## PI 17:0_20:3

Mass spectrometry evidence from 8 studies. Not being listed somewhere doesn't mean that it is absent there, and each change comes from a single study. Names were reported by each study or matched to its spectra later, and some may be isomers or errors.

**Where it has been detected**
skeletal muscle (Danio rerio) — 1 study
whole body (Haemonchus contortus) — 1 study
HEK293 cells (Homo sapiens) — 1 study
MIA PaCa-2 cells (Homo sapiens) — 1 study
RCC4 cells (Homo sapiens) — 1 study
C2C12 cells (Mus musculus) — 1 study
adrenal gland (Mus musculus) — 1 study
testis (Mus musculus) — 1 study
liver (Mus musculus) — 1 study
liver tumor (Mus musculus) — 1 study
bone marrow-derived macrophages (Mus musculus) — 1 study

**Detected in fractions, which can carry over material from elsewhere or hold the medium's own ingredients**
heart, mitochondria (Mus musculus) — 1 study

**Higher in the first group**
Fads2 knockout vs wild type [adrenal gland of 8-10 week old male C57BL/6J mice]: 3.8x (n=3)
LPS plus IFNγ vs untreated [bone marrow-derived macrophages from mice]: 2.1x (n=4)
Fads2 knockout vs wild type [testis of 8-10 week old male C57BL/6J mice]: 5.5x (n=3)